== Rattus norvegicus RGD1309350 – 5-hydroxyisourate hydrolase ==

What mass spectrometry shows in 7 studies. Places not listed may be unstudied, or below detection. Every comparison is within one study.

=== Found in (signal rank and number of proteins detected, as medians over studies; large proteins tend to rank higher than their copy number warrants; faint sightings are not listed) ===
liver — rank 400 of 3700 (5 studies, 220 to 720)
primary hepatocytes — rank 320 of 2200 (1 study)
liver microtissues — rank 430 of 880 (1 study)